Sus scrofa EDIL3 – EGF like repeats and discoidin domains 3

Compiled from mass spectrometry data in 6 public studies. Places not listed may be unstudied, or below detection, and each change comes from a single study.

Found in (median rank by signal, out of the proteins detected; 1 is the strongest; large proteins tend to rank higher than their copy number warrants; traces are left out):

articular cartilage [#61 of 520 (1 study)]
pituitary gland [#2400 of 6400 (1 study)]
anterior pituitary cells [#3900 of 6400 (1 study)]

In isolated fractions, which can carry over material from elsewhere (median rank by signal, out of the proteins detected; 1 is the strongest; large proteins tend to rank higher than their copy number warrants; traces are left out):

seminal plasma, extracellular vesicles [#57 of 1700 (3 studies, 45 to 97)]